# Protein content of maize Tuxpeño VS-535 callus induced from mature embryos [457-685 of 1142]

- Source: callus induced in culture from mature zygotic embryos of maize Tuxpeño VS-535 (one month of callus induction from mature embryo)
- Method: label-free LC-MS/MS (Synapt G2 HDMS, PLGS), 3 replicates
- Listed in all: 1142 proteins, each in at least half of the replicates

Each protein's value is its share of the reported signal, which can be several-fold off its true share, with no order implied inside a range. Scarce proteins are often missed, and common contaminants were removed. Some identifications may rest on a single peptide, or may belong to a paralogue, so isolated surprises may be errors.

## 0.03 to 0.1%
- Protein disulfide-isomerase (A5A5E7)
- Actin-1 (ACT1)
- Actin-1 (ACT1_0)
- Actin-2 (ACT2_1)
- Annexin (ANNAT7)
- L-ascorbate peroxidase 1_ cytosolic (APX1_2)
- L-ascorbate peroxidase 2_ cytosolic (APX2)
- Peptidase A1 domain-containing protein (B4FRC6)
- 40S ribosomal protein SA (B4FTD2)
- Histone H2A (B6SHX9)
- Histone H4 (B6SKW0)
- Malate dehydrogenase (B6SLL8)
- Triosephosphate isomerase_ cytosolic (B6SMV7)
- Histone H2A (B6SZ05)
- Polygalacturonase inhibitor 1 (B6SZK4)
- Histone H4 (B6T0X0)
- Histone H4 (B6T145)
- Histone H2A (B6T3J3)
- 40S ribosomal protein SA (B6T6X2)
- Histone H2A (B6T8C2)
- Sorbitol dehydrogenase (B6TEC1)
- Elongation factor 1-gamma 3 (B6TGB2)
- Quercetin 3-O-methyltransferase 1 (B6TKG5)
- Histone H4 (B6TP44)
- Glutathione S-transferase GSTF2 (B6U1A7)
- Xylanase inhibitor protein 1 (B6U2X8)
- Phenylalanine ammonia-lyase (B6U4D6)
- UDP-glucuronic acid decarboxylase 1 (B6UIR3)
- UDP-glucose 6-dehydrogenase (B7ZYP5)
- Lipoxygenase domain-containing protein (B8A363)
- DIMBOA UDP-glucosyltransferase BX9 (BX9)
- DIMBOA UDP-glucosyltransferase BX9 (BX9_3)
- Uncharacterized protein (C0P746)
- Phenylalanine ammonia-lyase (C0P7P3)
- GTP-binding nuclear protein (C0PAU9)
- 6-phosphogluconate dehydrogenase_ decarboxylating (C0PL33)
- Sucrose synthase (C0PM42)
- Actin (C7F8N7)
- Catalase (CAT3)
- Caffeic acid 3-O-methyltransferase (COMT)
- Caffeic acid 3-O-methyltransferase (COMT1)
- Enolase 1 (ENO1_7)
- 6-phosphogluconate dehydrogenase_ decarboxylating (G6PGH1_1)
- Glutamine synthetase (Gln1-4)
- Glutamine synthetase root isozyme 4 (GLN5)
- Glutamine synthetase (gs1-4)
- Glutathione S-transferase 1 (GST1)
- 40S ribosomal protein SA (GSVIVT00034021001_2)
- 40S ribosomal protein SA (GSVIVT00034021001_3)
- Heat shock cognate protein (HSP70_11)
- Heat shock protein (HSP70_4)
- Heat shock cognate protein (HSP70_5)
- dTDP-glucose dehydratase homolog csu219 (LOC100191862)
- UDP-glucuronic acid decarboxylase 5 (LOC100193447)
- Aconitate hydratase (LOC100216599)
- Histone H2A (LOC100216750)
- Malate dehydrogenase (LOC100272900)
- Malate dehydrogenase (LOC100273428)
- UDP-arabinopyranose mutase 3 (LOC100274298)
- Triose phosphate isomerase5 (LOC100280823)
- Pyrophosphate--fructose 6-phosphate 1-phosphotransferase subunit beta (LOC100282190)
- 40S ribosomal protein SA (LOC100282918)
- Sorbitol dehydrogenase (LOC100283066)
- Nucleoside diphosphate kinase (LOC100381602)
- Histone H2A (LOC100501512)
- Histone H2A (LOC103629234)
- Histone H2A (LOC103639303)
- 6-phosphogluconate dehydrogenase_ decarboxylating (LOC541700)
- Mitochondrial prohibitin complex protein 2 (LOC541818)
- Annexin (LOC542749)
- Putative mediator of RNA polymerase II transcription subunit 37c (MED37C_0)
- Malate dehydrogenase (MMDHI)
- Nucleoside diphosphate kinase (NDKR)
- Aspartate aminotransferase (Os01g0760600)
- Eukaryotic initiation factor 4A-3 (Os02g0146600_0)
- Elongation factor 1-gamma 2 (Os02g0220500_1)
- Aconitate hydratase (Os08g0191100_0)
- Histone H2A (P40280)
- Phenylalanine ammonia-lyase (PAL1_1)
- 6-phosphogluconate dehydrogenase_ decarboxylating (pdh2)
- Protein disulfide-isomerase (PDI)
- Protein disulfide-isomerase (PDIL1-1)
- Protein disulfide-isomerase (PDI_0)
- Pyrophosphate--fructose 6-phosphate 1-phosphotransferase subunit beta (PFP-BETA)
- Pyrophosphate--fructose 6-phosphate 1-phosphotransferase subunit beta (PFP-BETA_0)
- Pyrophosphate--fructose 6-phosphate 1-phosphotransferase subunit beta (PFP-BETA_1)
- Phosphoglycerate kinase (PGKH_1)
- Prohibitin (PHB1)
- Prohibitin (PHB4)
- Adh2-N protein (Q41767)
- Heat shock protein 70 (Q5EBY7)
- Actin (Q84QI1)
- Glutathione S-transferase isoform II (Q9S8F0)
- GTP-binding nuclear protein (Q9ZPJ5)
- GTP-binding nuclear protein (RAN2_0)
- Xylanase inhibitor protein 1 (RIXI_1)
- Sorbitol dehydrogenase (SDH)
- Protein TolB (tolB_2)
- UDP-glucuronic acid decarboxylase 6 (UXS6_1)
- UDP-glucuronic acid decarboxylase 6 (UXS6_3)
- Malate synthase (ZEAMMB73_Zm00001d003247)
- 40S ribosomal protein SA (ZEAMMB73_Zm00001d006871)
- Ascorbate peroxidase2 (ZEAMMB73_Zm00001d007234)
- Actin-7 (ZEAMMB73_Zm00001d009276)
- Glutathione S-transferase 1 (ZEAMMB73_Zm00001d012675)
- Malate dehydrogenase (ZEAMMB73_Zm00001d014030)
- Actin-7 (ZEAMMB73_Zm00001d014739)
- Nucleoside diphosphate kinase (ZEAMMB73_Zm00001d021526)
- TolB protein-related (ZEAMMB73_Zm00001d022277)
- 40S ribosomal protein SA (ZEAMMB73_Zm00001d027527)
- Benzoxazinone synthesis9 (ZEAMMB73_Zm00001d031209)
- Golgi associated protein-like protein (ZEAMMB73_Zm00001d033174)
- 5-methyltetrahydropteroyltriglutamate--homocysteine methyltransferase (ZEAMMB73_Zm00001d033480)
- 6-phosphogluconate dehydrogenase_ decarboxylating (ZEAMMB73_Zm00001d035925)
- Elongation factor gamma1 (ZEAMMB73_Zm00001d036959)
- Enolase_N domain-containing protein (ZEAMMB73_Zm00001d037152)
- Xylanase inhibitor protein 1 (ZEAMMB73_Zm00001d037656)
- GTP-binding nuclear protein (ZEAMMB73_Zm00001d039090)
- GTP-binding nuclear protein (ZEAMMB73_Zm00001d039091)
- Actin-7 (ZEAMMB73_Zm00001d039143)
- Protein disulfide-isomerase (ZEAMMB73_Zm00001d049099)
- Adenosylhomocysteinase (ZEAMMB73_Zm00001d049239)
- Aconitate hydratase (ZEAMMB73_Zm00001d049409)
- Adenosine kinase 2 (ZEAMMB73_Zm00001d051157)
- Phenylalanine ammonia lyase3 (ZEAMMB73_Zm00001d051161)
- L-ascorbate peroxidase 2 cytosolic (ZEAMMB73_Zm00001d051769)
- Catalase (ZEAMMB73_Zm00001d054044)
- 40S ribosomal protein SA (Zm00014a_012433)
- Malate dehydrogenase (Zm00014a_013980)
- Glutamine synthetase (Zm00014a_014220)
- Triosephosphate isomerase_ cytosolic (Zm00014a_015155)
- Malate dehydrogenase (Zm00014a_015931)
- Alpha-1_4-glucan-protein synthase (Zm00014a_024934)
- Enolase 2 (Zm00014a_030392)

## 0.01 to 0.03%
- Oxalate--CoA ligase (AAE3_0)
- Oxalate--CoA ligase (AAE3_1)
- Serine hydroxymethyltransferase (B4FBF4)
- Alanine aminotransferase 2 mitochondrial (B4FG03)
- 40S ribosomal protein S14 (B4FJ48)
- Uncharacterized protein (B4FNA7)
- CCHC-type domain-containing protein (B4FNK1)
- Uncharacterized protein (B4FXR6)
- 60S ribosomal protein L12 (B6T1W9)
- Serine hydroxymethyltransferase (B6T7J7)
- Fructokinase-2 (B6TB29)
- Fructokinase-2 (B6TB39)
- 1-aminocyclopropane-1-carboxylate oxidase 1 (B6TE77)
- Fructokinase-2 (B6THF2)
- 3-ketoacyl-CoA thiolase 2_ peroxisomal (B6TIL6)
- 40S ribosomal protein S3 (B6TM40)
- Fructokinase-2 (B6TP93)
- 40S ribosomal protein S5 (B6UGL6)
- 40S ribosomal protein S14 (B6UH09)
- 40S ribosomal protein S14 (B6UHC8)
- DIBOA-glucoside dioxygenase BX6 (BX6_1)
- Ketol-acid reductoisomerase, chloroplastic (C0PC62)
- HATPase_c domain-containing protein (C0PLZ0)
- Catalase isozyme 1 (CAT1)
- Glucan endo-1_3-beta-glucosidase GII (E13B_3)
- Peroxisomal-CoA synthetase (E7DDV3)
- Translation initiation factor (eIF-4A)
- Ferritin-1, chloroplastic (FER1)
- Fructokinase-2 (FRK2)
- 4-hydroxy-7-methoxy-3-oxo-3,4-dihydro-2H-1,4-benzoxazin-2-yl glucoside beta-D-glucosidase 1, chloroplastic (GLU1)
- Beta-1_3-glucanase (glucA)
- Lactoylglutathione lyase (GlxI)
- Beta-1_3-glucanase (Gns1)
- Glutathione transferase (GST5)
- Putative glutathione S-transferase GSTU1 (GSTU1_1)
- Acyl-CoA-like protein (H2BJB6)
- Histone H4 (H4_14)
- Histone H4 (H4_4)
- Heat shock protein 81-1 (HSP81-1_0)
- Heat shock protein 81-1 (HSP81-1_2)
- Heat shock protein 90 (HSP90-1)
- 3-ketoacyl-CoA thiolase 2 peroxisomal (LOC100192501)
- 40S ribosomal protein S5-2 (LOC100193240)
- 40S ribosomal protein S14 (LOC100216896)
- Malate dehydrogenase (LOC100274264)
- Guanine nucleotide-binding protein beta subunit-like protein (LOC100280585)
- Elongation factor 1-gamma 3 (LOC100282446)
- Eukaryotic initiation factor 4A (LOC100284697)
- Tubulin alpha chain (LOC100381303)
- Pyrophosphate--fructose 6-phosphate 1-phosphotransferase subunit beta (LOC100382182)
- Phenylalanine ammonia-lyase (LOC100384215)
- Cold shock protein 2 (LOC100857032)
- Histone H4 (LOC103626054)
- ADH_zinc_N domain-containing protein (LOC542364)
- Catalase (LOC542369)
- Glutamine synthetase (LOC542401)
- Lipoxygenase (LOX1.1_1)
- Lipoxygenase (LOX2)
- Acyl activating enzyme (O7)
- Ketol-acid reductoisomerase_ chloroplastic (Os05g0573700_4)
- Phenylalanine ammonia-lyase (PAL_1)
- Pathogenesis-related protein 1A (PR1A_0)
- Sorbitol dehydrogenase (Q0QWI2)
- Eukaryotic initiation factor 4A (Q41741)
- S-adenosyl-L-homocysteine hydrolase (Q8W530)
- Cell wall invertase Incw1 (Q9ZTL2)
- Guanine nucleotide-binding protein subunit beta-like protein A (RACK1A_0)
- 40S ribosomal protein S5-2 (RPS5B)
- Tubulin alpha-1 chain (TUBA1)
- Polyubiquitin-A (ubq-1_0)
- Polyubiquitin-A (ubq-1_1)
- UDP-glucuronic acid decarboxylase 6 (UXS6_2)
- Pathogenesis-related protein 1 (ZEAMMB73_Zm00001d004089)
- 40S ribosomal protein S5 (ZEAMMB73_Zm00001d008387)
- Protein MEI2-like 1 (ZEAMMB73_Zm00001d008437)
- Ketol-acid reductoisomerase (ZEAMMB73_Zm00001d009638)
- Malate dehydrogenase (ZEAMMB73_Zm00001d009640)
- Triose phosphate isomerase5 (ZEAMMB73_Zm00001d012407)
- Tubulin alpha chain (ZEAMMB73_Zm00001d013367)
- Eucaryotic initiation factor4 (ZEAMMB73_Zm00001d014673)
- 3-ketoacyl-CoA thiolase 2 peroxisomal (ZEAMMB73_Zm00001d018487)
- Heat shock protein 90-2 (ZEAMMB73_Zm00001d031332)
- UDP-glucuronic acid decarboxylase 5 (ZEAMMB73_Zm00001d031839)
- Fructokinase-2 (ZEAMMB73_Zm00001d035037)
- Linoleate 9S-lipoxygenase 1 (ZEAMMB73_Zm00001d042540)
- Elongation factor 1-gamma 3 (ZEAMMB73_Zm00001d046352)
- 40S ribosomal protein S14 (ZEAMMB73_Zm00001d046583)
- Serine hydroxymethyltransferase (ZEAMMB73_Zm00001d049234)
- 40S ribosomal protein S3-1 (ZEAMMB73_Zm00001d049500)
- Ferritin (ZEAMMB73_Zm00001d052316)
- HSP protein (ZEAMMB73_Zm00001d052855)
- Ubiquitin2 (ZEAMMB73_Zm00001d053838)
- 40S ribosomal protein S3-3 (Zm00014a_009241)
- 4-hydroxy-7-methoxy-3-oxo-3,4-dihydro-2H-1,4-benzoxazin-2-yl glucosidebeta-D-glucosidase (Zm00014a_029637)
- Eukaryotic initiation factor 4A-3 (Zm00014a_032358)